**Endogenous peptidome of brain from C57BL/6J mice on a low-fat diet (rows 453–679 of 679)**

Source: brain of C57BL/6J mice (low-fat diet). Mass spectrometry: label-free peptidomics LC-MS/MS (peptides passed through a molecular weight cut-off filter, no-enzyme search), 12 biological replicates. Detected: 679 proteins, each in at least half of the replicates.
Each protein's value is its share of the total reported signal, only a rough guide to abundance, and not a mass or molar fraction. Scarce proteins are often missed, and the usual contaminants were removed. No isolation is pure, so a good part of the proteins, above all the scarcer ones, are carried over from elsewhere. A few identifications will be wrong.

| gene name | accession | share (ppm) |
| --- | --- | --- |
| Srsf7 | Q8BL97 | 60 |
| Uqcrc1 | Q9CZ13 | 60 |
| Mapre3 | Q6PER3 | 60 |
| Glrx5 | Q80Y14 | 60 |
| Prkar2b | P31324 | 60 |
| Septin2 | P42208 | 59 |
| Cops8 | Q8VBV7 | 59 |
| Tm7sf3 | Q9CRG1 | 59 |
| Cpa3 | P15089 | 58 |
| Hmgb1 | P63158 | 57 |
| Cox4i1 | P19783 | 57 |
| Tmod2 | Q9JKK7 | 56 |
| Trim28 | Q62318 | 56 |
| Rilpl1 | Q9JJC6 | 56 |
| Atp6v1b2 | P62814 | 56 |
| Hexb | P20060 | 56 |
| Gal | P47212 | 55 |
| Abat | P61922 | 55 |
| Cand1 | Q6ZQ38 | 55 |
| Pdlim1 | O70400 | 55 |
| Arhgap1 | Q5FWK3 | 54 |
| Nlgn3 | Q8BYM5 | 53 |
| Prkcg | P63318 | 53 |
| Sh3bgrl | Q9JJU8 | 52 |
| Mpc2 | Q9D023 | 52 |
| Crhbp | Q60571 | 52 |
| Ube2v2 | Q9D2M8 | 51 |
| Rpl30 | P62889 | 51 |
| Scp2 | P32020 | 51 |
| Mbp | P04370 | 51 |
| Agfg1 | Q8K2K6 | 50 |
| Map6d1 | Q14BB9 | 49 |
| Shank2 | Q80Z38 | 49 |
| Ckmt1 | P30275 | 49 |
| Hspa5 | P20029 | 49 |
| Fdx2 | Q9CPW2 | 49 |
| Rtn4 | Q99P72 | 49 |
| Psmd7 | P26516 | 49 |
| Anp32e | P97822 | 49 |
| Erp29 | P57759 | 49 |
| Slc6a17 | Q8BJI1 | 49 |
| Acyp2 | P56375 | 48 |
| Slc7a10 | P63115 | 48 |
| Isca1 | Q9D924 | 48 |
| Dtd1 | Q9DD18 | 47 |
| Acan | Q61282 | 47 |
| Hsp90ab1 | P11499 | 46 |
| Aatk | Q80YE4 | 46 |
| Washc2 | Q6PGL7 | 46 |
| Washc1 | Q8VDD8 | 46 |
| Septin5 | Q9Z2Q6 | 45 |
| Slc9a1 | Q61165 | 44 |
| Prrt3 | Q6PE13 | 44 |
| Bod1 | Q5SQY2 | 44 |
| Mecp2 | Q9Z2D6 | 44 |
| Plin3 | Q9DBG5 | 44 |
| Gal3st3 | P61315 | 44 |
| Stxbp1 | O08599 | 43 |
| Aars1 | Q8BGQ7 | 43 |
| Oat | P29758 | 42 |
| Slc16a2 | O70324 | 42 |
| Pafah1b2 | Q61206 | 42 |
| Hist1h2bp/H2bc3/H2bc7/… | Q8CGP2 | 42 |
| Serbp1 | Q9CY58 | 41 |
| Galc | P54818 | 41 |
| Pomc | P01193 | 41 |
| Slc6a1 | P31648 | 41 |
| Pth2 | Q91W27 | 40 |
| Mpp2 | Q9WV34 | 40 |
| Naga | Q9QWR8 | 40 |
| Sptan1 | P16546 | 39 |
| Clip1 | Q922J3 | 38 |
| Sf3b2 | Q3UJB0 | 38 |
| Ndufa3 | Q9CQ91 | 38 |
| Enah/Lmod2/Bend4 | Q03173 | 37 |
| Hepacam | Q640R3 | 37 |
| Rbfa | Q6P3B9 | 37 |
| Yap1 | P46938 | 37 |
| Ndufa2 | Q9CQ75 | 37 |
| Rph3a | P47708 | 37 |
| Hnrnpab | Q99020 | 37 |
| Serpina1c/Serpina1e/Serpina1b/… | Q00896 | 37 |
| Rpl38 | Q9JJI8 | 37 |
| Adam10 | O35598 | 37 |
| Rnasek | Q8K3C0 | 36 |
| Pfn2 | Q9JJV2 | 36 |
| Smpdl3a | P70158 | 36 |
| Ndufa7 | Q9Z1P6 | 36 |
| Tubb5 | P99024 | 36 |
| Nup62 | Q63850 | 36 |
| Igfbp5 | Q07079 | 36 |
| Uqcrc2 | Q9DB77 | 35 |
| Mtres1 | Q9CQF4 | 35 |
| Lbhd2 | G3UW55 | 35 |
| Idh3g | P70404 | 35 |
| Trmt112 | Q9DCG9 | 35 |
| Acsbg1 | Q99PU5 | 34 |
| Hsp90b1 | P08113 | 34 |
| Atg13 | Q91YI1 | 33 |
| H1-4 | P43274 | 33 |
| Gfm1 | Q8K0D5 | 33 |
| Mrpl12 | Q9DB15 | 33 |
| Alyref/Alyref2 | O08583 | 33 |
| Vsnl1 | P62761 | 32 |
| H2ax | P27661 | 32 |
| Tpm3 | P21107 | 32 |
| Glrx3 | Q9CQM9 | 32 |
| Aurkaip1 | Q9DCJ7 | 31 |
| Nfic | P70255 | 31 |
| Chchd4 | Q8VEA4 | 31 |
| Dnlz | Q9D113 | 31 |
| Dkk3 | Q9QUN9 | 31 |
| Atp5f1c | Q91VR2 | 30 |
| Ddah2 | Q99LD8 | 30 |
| Borcs7 | Q9CRC6 | 30 |
| Npm1 | Q61937 | 30 |
| Tpr | F6ZDS4 | 30 |
| Faim2 | Q8K097 | 29 |
| Gap43 | P06837 | 29 |
| M6pr | P24668 | 29 |
| S100a10 | P08207 | 28 |
| Rere | Q80TZ9 | 28 |
| Myl6b | Q8CI43 | 28 |
| Actr2 | P61161 | 28 |
| Cfl2 | P45591 | 28 |
| Fam171a2 | A2A699 | 28 |
| Nucb1 | Q02819 | 27 |
| Ndufb1 | P0DN34 | 27 |
| Lrrc4b | P0C192 | 27 |
| Pkia | P63248 | 27 |
| Gda | Q9R111 | 27 |
| Gbf1 | Q6DFZ1 | 27 |
| Vmp1 | Q99KU0 | 26 |
| Atxn10 | P28658 | 26 |
| Afg3l2 | Q8JZQ2 | 26 |
| Ppp1r1a | Q9ERT9 | 26 |
| Ufm1 | P61961 | 26 |
| H4c1 | P62806 | 26 |
| Lmtk3/Wt1 | Q5XJV6 | 26 |
| Lrrc59 | Q922Q8 | 25 |
| Prr36 | E9PV26 | 25 |
| Sdhb | Q9CQA3 | 24 |
| Ctbp1 | O88712 | 24 |
| Atp6v1g2 | Q9WTT4 | 24 |
| Leo1 | Q5XJE5 | 24 |
| Tbca | P48428 | 24 |
| Atad1 | Q9D5T0 | 24 |
| Huwe1 | Q7TMY8 | 23 |
| Gsn | P13020 | 23 |
| Snu13 | Q9D0T1 | 23 |
| Ddah1 | Q9CWS0 | 23 |
| Ndufs2 | Q91WD5 | 22 |
| Pomp | Q9CQT5 | 21 |
| Marcks | P26645 | 21 |
| Srsf2 | Q62093 | 21 |
| Man1a2 | P39098 | 21 |
| Gfap | P03995 | 21 |
| Prrc2c | Q3TLH4 | 21 |
| Rpl23a | P62751 | 20 |
| Gdi1 | P50396 | 20 |
| Stmn1 | P54227 | 20 |
| Suclg2 | Q9Z2I8 | 20 |
| Ahcyl1 | Q80SW1 | 20 |
| Nfia | Q02780 | 20 |
| Retreg3 | Q9CQV4 | 19 |
| Tmpo | Q61029 | 19 |
| Syt4 | P40749 | 19 |
| Mtx3 | D3YTP3 | 19 |
| Ppp2ca/Ppp2cb | P63330 | 19 |
| Gripap1 | Q8VD04 | 19 |
| Dnajc3 | Q91YW3 | 19 |
| Glrx | Q9QUH0 | 19 |
| Mrps5 | Q99N87 | 18 |
| Glud1 | P26443 | 18 |
| Cdc42ep1 | Q91W92 | 18 |
| Sucla2 | Q9Z2I9 | 18 |
| Ciapin1 | Q8WTY4 | 18 |
| Psmd4 | O35226 | 18 |
| Fkbp2 | P45878 | 17 |
| Ndufb8 | Q9D6J5 | 17 |
| Sfxn5 | Q925N0 | 17 |
| Mrpl41 | Q9CQN7 | 17 |
| Ndel1/Nde1 | Q9ERR1 | 17 |
| Eif3f | Q9DCH4 | 17 |
| Npvf | Q9ESQ8 | 17 |
| Nsfl1c | Q9CZ44 | 17 |
| Zc3h4 | Q6ZPZ3 | 17 |
| Atp1a2 | Q6PIE5 | 16 |
| Epb41l1 | Q9Z2H5 | 16 |
| Dnajb6 | O54946 | 16 |
| Epb41l2 | O70318 | 16 |
| Epb41l3 | Q9WV92 | 15 |
| Pip5k1a | P70182 | 15 |
| Sp3 | O70494 | 15 |
| Psd2 | Q6P1I6 | 14 |
| Slirp | Q9D8T7 | 14 |
| Got2 | P05202 | 14 |
| Capzb | P47757 | 14 |
| Qdpr | Q8BVI4 | 14 |
| Rgs10 | Q9CQE5 | 14 |
| Sirt2 | Q8VDQ8 | 13 |
| Wbp11 | Q923D5 | 13 |
| Hmgn1 | P18608 | 13 |
| Lin7a | Q8JZS0 | 13 |
| Ramac | Q9CQY2 | 13 |
| Snapin | Q9Z266 | 13 |
| Ak1 | Q9R0Y5 | 12 |
| Dmac2 | Q9D7K5 | 12 |
| Atp2b4 | E9Q828 | 12 |
| Gtf2a1 | Q99PM3 | 12 |
| Wbp2 | P97765 | 11 |
| Dpp7 | Q9ET22 | 11 |
| Sem1 | P60897 | 11 |
| Acsf3 | Q3URE1 | 11 |
| Rad23a | P54726 | 11 |
| Gpr37l1 | Q99JG2 | 10 |
| Rps7 | P62082 | 10 |
| Ppp1r1b | Q60829 | 10 |
| Clstn3 | Q99JH7 | 9.6 |
| Trap1 | Q9CQN1 | 9.3 |
| Smap | Q9R0P4 | 9.1 |
| Setd1b | Q8CFT2 | 9 |
| Kiaa0513 | Q8R0A7 | 8.8 |
| Gnrh1 | P13562 | 8.4 |
| Arhgdia | Q99PT1 | 4.5 |
| Mtnd5 | P03921 | 3.5 |
| Cfap74 | Q3UY96 | 3.3 |